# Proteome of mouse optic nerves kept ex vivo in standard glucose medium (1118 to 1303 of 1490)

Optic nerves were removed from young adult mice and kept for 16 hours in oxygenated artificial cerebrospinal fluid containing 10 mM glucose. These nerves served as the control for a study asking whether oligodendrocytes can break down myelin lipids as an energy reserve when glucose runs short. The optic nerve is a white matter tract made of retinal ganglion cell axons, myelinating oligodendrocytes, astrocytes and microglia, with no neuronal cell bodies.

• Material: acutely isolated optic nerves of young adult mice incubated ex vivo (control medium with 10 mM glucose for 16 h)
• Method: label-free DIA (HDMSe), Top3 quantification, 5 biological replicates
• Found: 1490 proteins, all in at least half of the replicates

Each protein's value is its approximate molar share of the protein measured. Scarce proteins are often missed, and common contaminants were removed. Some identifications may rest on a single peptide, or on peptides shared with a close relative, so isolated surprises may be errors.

1118. Lysosome membrane protein 2 (Scarb2) | 95 ppm, seen in 4 of 5
1119. GTPase HRas (Hras) | 94 ppm, seen in 4 of 5
1120. NADH dehydrogenase [ubiquinone] 1 alpha subcomplex subunit 12 (Ndufa12) | 94 ppm
1121. Translocon-associated protein subunit delta (Ssr4) | 94 ppm, seen in 4 of 5
1122. Large ribosomal subunit protein uL18 (Rpl5) | 94 ppm
1123. Dipeptidyl peptidase 3 (Dpp3) | 94 ppm
1124. Sorting and assembly machinery component 50 homolog (Samm50) | 93 ppm, seen in 4 of 5
1125. Glycerol-3-phosphate dehydrogenase 1-like protein (Gpd1l) | 92 ppm
1126. Elongin-C (Eloc) | 92 ppm, seen in 4 of 5
1127. Protein kinase C beta type (Prkcb) | 92 ppm
1128. Protein phosphatase 1A (Ppm1a) | 91 ppm
1129. Far upstream element-binding protein 2 (Khsrp) | 91 ppm, seen in 4 of 5
1130. CD63 antigen (Cd63) | 91 ppm, seen in 3 of 5
1131. E3 ubiquitin-protein ligase Trim36 (Trim36) | 90 ppm, seen in 4 of 5
1132. GTPase NRas (Nras) | 90 ppm
1133. Glycogen synthase kinase-3 beta (Gsk3b) | 90 ppm
1134. Potassium voltage-gated channel subfamily A member 2 (Kcna2) | 90 ppm
1135. Cyclin-dependent kinase 5 (Cdk5) | 90 ppm
1136. Elongin-B (Elob) | 89 ppm, seen in 4 of 5
1137. 26S proteasome non-ATPase regulatory subunit 2 (Psmd2) | 88 ppm
1138. Acyl-protein thioesterase 1 (Lypla1) | 88 ppm
1139. Ectonucleoside triphosphate diphosphohydrolase 2 (Entpd2) | 88 ppm, seen in 4 of 5
1140. 55 kDa erythrocyte membrane protein (Mpp1) | 88 ppm, seen in 4 of 5
1141. Plastin-2 (Lcp1) | 87 ppm
1142. 26S proteasome non-ATPase regulatory subunit 11 (Psmd11) | 87 ppm
1143. 26S proteasome regulatory subunit 4 (Psmc1) | 87 ppm, seen in 4 of 5
1144. Complexin-1 (Cplx1) | 87 ppm, seen in 3 of 5
1145. Creatine kinase S-type, mitochondrial (Ckmt2) | 87 ppm, seen in 4 of 5
1146. Dual specificity protein phosphatase 15 (Dusp15) | 87 ppm, seen in 4 of 5
1147. Myosin-14 (Myh14) | 87 ppm, seen in 4 of 5
1148. Josephin-2 (Josd2) | 87 ppm, seen in 4 of 5
1149. Translin-associated protein X (Tsnax) | 86 ppm
1150. Prostaglandin reductase 2 (Ptgr2) | 86 ppm, seen in 4 of 5
1151. MICOS complex subunit Mic26 (Apoo) | 85 ppm, seen in 4 of 5
1152. Actin-related protein 2/3 complex subunit 1B (Arpc1b) | 85 ppm, seen in 4 of 5
1153. ELAV-like protein 1 (Elavl1) | 85 ppm
1154. Ras-related protein Rab-4A (Rab4a) | 84 ppm, seen in 4 of 5
1155. Putative adenosylhomocysteinase 3 (Ahcyl2) | 84 ppm
1156. Ras-related protein Rab-13 (Rab13) | 83 ppm, seen in 3 of 5
1157. Programmed cell death 6-interacting protein (Pdcd6ip) | 83 ppm, seen in 3 of 5
1158. NEDD8-activating enzyme E1 catalytic subunit (Uba3) | 82 ppm, seen in 4 of 5
1159. C-type lectin domain family 2 member L (Clec2l) | 82 ppm
1160. SCO-spondin (Sspo) | 82 ppm, seen in 3 of 5
1161. Keratin, type II cytoskeletal 7 (Krt7) | 82 ppm, seen in 4 of 5
1162. Small ribosomal subunit protein uS4 (Rps9) | 82 ppm
1163. Phosphatidylinositol transfer protein beta isoform (Pitpnb) | 82 ppm
1164. Tumor protein D54 (Tpd52l2) | 82 ppm
1165. Vesicle-trafficking protein SEC22b (Sec22b) | 82 ppm, seen in 4 of 5
1166. 2-hydroxyacyl-CoA lyase 2 (Ilvbl) | 81 ppm, seen in 3 of 5
1167. Contactin-2 (Cntn2) | 81 ppm, seen in 3 of 5
1168. Serine/threonine-protein phosphatase 5 (Ppp5c) | 81 ppm
1169. Synapsin-1 (Syn1) | 81 ppm, seen in 3 of 5
1170. LINE-1 retrotransposable element ORF2 protein (Pol) | 80 ppm
1171. Neuronal-specific septin-3 (Septin3) | 80 ppm
1172. Ethanolamine-phosphate cytidylyltransferase (Pcyt2) | 80 ppm, seen in 3 of 5
1173. COP9 signalosome complex subunit 7a (Cops7a) | 80 ppm, seen in 4 of 5
1174. COP9 signalosome complex subunit 8 (Cops8) | 79 ppm, seen in 4 of 5
1175. Prefoldin subunit 3 (Vbp1) | 79 ppm
1176. Phosphoglycerate kinase 2 (Pgk2) | 79 ppm, seen in 4 of 5
1177. Inositol-3-phosphate synthase 1 (Isyna1) | 78 ppm, seen in 4 of 5
1178. Argininosuccinate synthase (Ass1) | 78 ppm, seen in 4 of 5
1179. NADH dehydrogenase [ubiquinone] 1 beta subcomplex subunit 8, mitochondrial (Ndufb8) | 78 ppm, seen in 4 of 5
1180. Aldehyde dehydrogenase family 3 member B1 (Aldh3b1) | 78 ppm
1181. Atlastin-3 (Atl3) | 77 ppm, seen in 4 of 5
1182. Large ribosomal subunit protein uL2 (Rpl8) | 77 ppm
1183. Eukaryotic initiation factor 4A-III (Eif4a3) | 77 ppm
1184. EF-hand domain-containing protein D2 (Efhd2) | 77 ppm, seen in 4 of 5
1185. Ninein (Nin) | 77 ppm, seen in 3 of 5
1186. Ras-related protein Rab-8B (Rab8b) | 76 ppm
1187. DnaJ homolog subfamily A member 1 (Dnaja1) | 76 ppm
1188. NADH-ubiquinone oxidoreductase chain 1 (Mtnd1) | 75 ppm, seen in 3 of 5
1189. Catenin alpha-2 (Ctnna2) | 75 ppm, seen in 4 of 5
1190. Biliverdin reductase A (Blvra) | 75 ppm, seen in 4 of 5
1191. Actin-related protein 2/3 complex subunit 5-like protein (Arpc5l) | 75 ppm
1192. Osteoclast-stimulating factor 1 (Ostf1) | 75 ppm
1193. Ethylmalonyl-CoA decarboxylase (Echdc1) | 75 ppm
1194. Heterogeneous nuclear ribonucleoprotein D-like (Hnrnpdl) | 75 ppm
1195. Intermembrane lipid transfer protein VPS13B (Vps13b) | 75 ppm, seen in 4 of 5
1196. Golgin subfamily A member 4 (Golga4) | 74 ppm, seen in 3 of 5
1197. Mitochondrial amidoxime reducing component 2 (Mtarc2) | 74 ppm, seen in 4 of 5
1198. Beta-arrestin-1 (Arrb1) | 73 ppm
1199. Sorting nexin-6 (Snx6) | 73 ppm
1200. ADP-ribosylation factor-like protein 1 (Arl1) | 73 ppm, seen in 4 of 5
1201. Small glutamine-rich tetratricopeptide repeat-containing protein alpha (Sgta) | 73 ppm
1202. Small ribosomal subunit protein uS7 (Rps5) | 73 ppm
1203. Stathmin (Stmn1) | 73 ppm, seen in 3 of 5
1204. NAD-dependent malic enzyme, mitochondrial (Me2) | 73 ppm
1205. Large ribosomal subunit protein eL8 (Rpl7a) | 73 ppm, seen in 3 of 5
1206. DCC-interacting protein 13-alpha (Appl1) | 72 ppm, seen in 4 of 5
1207. NADH dehydrogenase [ubiquinone] 1 beta subcomplex subunit 11, mitochondrial (Ndufb11) | 72 ppm, seen in 4 of 5
1208. Sacsin (Sacs) | 72 ppm, seen in 3 of 5
1209. Dematin (Dmtn) | 72 ppm, seen in 3 of 5
1210. Coronin-1B (Coro1b) | 72 ppm, seen in 3 of 5
1211. Dynein light chain Tctex-type 1 (Dynlt1) | 72 ppm, seen in 3 of 5
1212. 3-mercaptopyruvate sulfurtransferase (Mpst) | 71 ppm
1213. Sodium/potassium-transporting ATPase subunit alpha-4 (Atp1a4) | 71 ppm
1214. 26S proteasome non-ATPase regulatory subunit 1 (Psmd1) | 71 ppm, seen in 3 of 5
1215. CAP-Gly domain-containing linker protein 1 (Clip1) | 71 ppm, seen in 4 of 5
1216. Potassium-transporting ATPase alpha chain 1 (Atp4a) | 70 ppm
1217. Ras-related protein Rab-3D (Rab3d) | 70 ppm, seen in 3 of 5
1218. Small ribosomal subunit protein eS12 (Rps12) | 70 ppm, seen in 3 of 5
1219. Prefoldin subunit 5 (Pfdn5) | 70 ppm, seen in 3 of 5
1220. ADP-ribose glycohydrolase MACROD2 (Macrod2) | 70 ppm, seen in 3 of 5
1221. CD109 antigen (Cd109) | 70 ppm, seen in 3 of 5
1222. Golgin subfamily A member 1 (Golga1) | 69 ppm, seen in 4 of 5
1223. Kinesin heavy chain isoform 5A (Kif5a) | 69 ppm
1224. UMP-CMP kinase 2, mitochondrial (Cmpk2) | 69 ppm, seen in 4 of 5
1225. Protein S100-A4 (S100a4) | 69 ppm, seen in 3 of 5
1226. Serine/threonine-protein kinase PAK 2 (Pak2) | 68 ppm
1227. Enhancer of rudimentary homolog (Erh) | 68 ppm, seen in 4 of 5
1228. Coronin-1A (Coro1a) | 68 ppm, seen in 4 of 5
1229. Kinesin heavy chain isoform 5C (Kif5c) | 68 ppm
1230. Synaptobrevin homolog YKT6 (Ykt6) | 68 ppm, seen in 3 of 5
1231. Golgi-associated plant pathogenesis-related protein 1 (Glipr2) | 67 ppm
1232. Retinal dehydrogenase 2 (Aldh1a2) | 67 ppm, seen in 4 of 5
1233. Band 4.1-like protein 1 (Epb41l1) | 66 ppm, seen in 4 of 5
1234. Tyrosine-protein kinase Yes (Yes1) | 66 ppm, seen in 3 of 5
1235. Neurocalcin-delta (Ncald) | 66 ppm
1236. Reticulocalbin-2 (Rcn2) | 66 ppm
1237. AP-4 complex accessory subunit RUSC2 (Rusc2) | 65 ppm, seen in 4 of 5
1238. Sterol-4-alpha-carboxylate 3-dehydrogenase, decarboxylating (Nsdhl) | 65 ppm, seen in 4 of 5
1239. cAMP-dependent protein kinase catalytic subunit alpha (Prkaca) | 65 ppm, seen in 4 of 5
1240. Oxaloacetate tautomerase Fahd2a, mitochondrial (Fahd2a) | 65 ppm, seen in 4 of 5
1241. Protein MGARP (Mgarp) | 64 ppm, seen in 3 of 5
1242. Secretory carrier-associated membrane protein 5 (Scamp5) | 64 ppm, seen in 3 of 5
1243. Guanine nucleotide-binding protein subunit beta-5 (Gnb5) | 64 ppm, seen in 3 of 5
1244. Glycogen phosphorylase, liver form (Pygl) | 64 ppm, seen in 4 of 5
1245. Prolyl endopeptidase (Prep) | 63 ppm, seen in 3 of 5
1246. Serine/arginine-rich splicing factor 1 (Srsf1) | 63 ppm
1247. Heterogeneous nuclear ribonucleoprotein U-like protein 2 (Hnrnpul2) | 63 ppm, seen in 3 of 5
1248. 26S proteasome non-ATPase regulatory subunit 14 (Psmd14) | 63 ppm, seen in 3 of 5
1249. Y-box-binding protein 1 (Ybx1) | 62 ppm, seen in 4 of 5
1250. NPC intracellular cholesterol transporter 2 (Npc2) | 62 ppm, seen in 3 of 5
1251. Guanine nucleotide-binding protein G(i) subunit alpha-3 (Gnai3) | 62 ppm
1252. Staphylococcal nuclease domain-containing protein 1 (Snd1) | 62 ppm, seen in 3 of 5
1253. Drebrin-like protein (Dbnl) | 61 ppm
1254. Intermembrane lipid transfer protein VPS13C (Vps13c) | 60 ppm, seen in 3 of 5
1255. Medium-chain specific acyl-CoA dehydrogenase, mitochondrial (Acadm) | 60 ppm, seen in 3 of 5
1256. Arf-GAP with coiled-coil, ANK repeat and PH domain-containing protein 2 (Acap2) | 60 ppm
1257. 26S proteasome regulatory subunit 6B (Psmc4) | 59 ppm, seen in 3 of 5
1258. Voltage-gated monoatomic cation channel TMEM109 (Tmem109) | 59 ppm, seen in 3 of 5
1259. Kinesin light chain 2 (Klc2) | 59 ppm
1260. Surfeit locus protein 4 (Surf4) | 59 ppm, seen in 3 of 5
1261. Ephrin-B3 (Efnb3) | 59 ppm, seen in 4 of 5
1262. RNA-binding protein 3 (Rbm3) | 58 ppm, seen in 3 of 5
1263. Ras-related protein Rab-8A (Rab8a) | 58 ppm
1264. Electron transfer flavoprotein-ubiquinone oxidoreductase, mitochondrial (Etfdh) | 58 ppm, seen in 4 of 5
1265. Ras-related protein Rap-2c (Rap2c) | 58 ppm
1266. Calcium/calmodulin-dependent protein kinase type II subunit beta (Camk2b) | 58 ppm
1267. Ferrochelatase, mitochondrial (Fech) | 58 ppm, seen in 4 of 5
1268. Serine/threonine-protein kinase PAK 1 (Pak1) | 57 ppm
1269. Extended synaptotagmin-1 (Esyt1) | 57 ppm, seen in 3 of 5
1270. Apolipoprotein A-I (Apoa1) | 57 ppm, seen in 3 of 5
1271. Galectin-related protein (Lgalsl) | 56 ppm, seen in 4 of 5
1272. Eukaryotic translation initiation factor 5 (Eif5) | 56 ppm, seen in 3 of 5
1273. COP9 signalosome complex subunit 6 (Cops6) | 56 ppm, seen in 3 of 5
1274. Ras-related protein Rab-43 (Rab43) | 56 ppm, seen in 3 of 5
1275. Protein disulfide-isomerase TMX3 (Tmx3) | 56 ppm, seen in 3 of 5
1276. Transmembrane emp24 domain-containing protein 4 (Tmed4) | 55 ppm, seen in 3 of 5
1277. Inosine triphosphate pyrophosphatase (Itpa) | 55 ppm, seen in 3 of 5
1278. cAMP-dependent protein kinase type II-beta regulatory subunit (Prkar2b) | 55 ppm
1279. Calcium/calmodulin-dependent protein kinase type II subunit gamma (Camk2g) | 55 ppm, seen in 3 of 5
1280. E3 ubiquitin-protein ligase NEDD4 (Nedd4) | 55 ppm, seen in 3 of 5
1281. TIP41-like protein (Tiprl) | 54 ppm
1282. Guanine nucleotide-binding protein subunit alpha-14 (Gna14) | 54 ppm, seen in 4 of 5
1283. NADH dehydrogenase [ubiquinone] 1 beta subcomplex subunit 5, mitochondrial (Ndufb5) | 54 ppm, seen in 3 of 5
1284. NEDD8-activating enzyme E1 regulatory subunit (Nae1) | 54 ppm, seen in 4 of 5
1285. Hexokinase-2 (Hk2) | 54 ppm
1286. Hexokinase HKDC1 (Hkdc1) | 53 ppm, seen in 4 of 5
1287. Sorbitol dehydrogenase (Sord) | 53 ppm, seen in 4 of 5
1288. Sorting nexin-12 (Snx12) | 52 ppm
1289. LIM zinc-binding domain-containing Nebulette (Nebl) | 52 ppm, seen in 3 of 5
1290. NADH dehydrogenase [ubiquinone] iron-sulfur protein 5 (Ndufs5) | 52 ppm, seen in 3 of 5
1291. Sorting nexin-5 (Snx5) | 51 ppm
1292. Gephyrin (Gphn) | 51 ppm, seen in 3 of 5
1293. ADP-ribosylation factor-like protein 2 (Arl2) | 51 ppm, seen in 4 of 5
1294. Eukaryotic peptide chain release factor GTP-binding subunit ERF3A (Gspt1) | 51 ppm, seen in 3 of 5
1295. 17S U2 SnRNP complex component HTATSF1 (Htatsf1) | 51 ppm
1296. Short-chain specific acyl-CoA dehydrogenase, mitochondrial (Acads) | 51 ppm, seen in 3 of 5
1297. Ribosyldihydronicotinamide dehydrogenase [quinone] (Nqo2) | 50 ppm, seen in 4 of 5
1298. AP2-associated protein kinase 1 (Aak1) | 50 ppm, seen in 3 of 5
1299. V-type proton ATPase subunit G 2 (Atp6v1g2) | 50 ppm, seen in 3 of 5
1300. Endophilin-B2 (Sh3glb2) | 49 ppm, seen in 3 of 5
1301. Endophilin-A2 (Sh3gl1) | 49 ppm
1302. Ubiquitin-like modifier-activating enzyme 1 Y (Uba1y) | 49 ppm
1303. ATP synthase F(0) complex subunit e, mitochondrial (Atp5me) | 49 ppm, seen in 3 of 5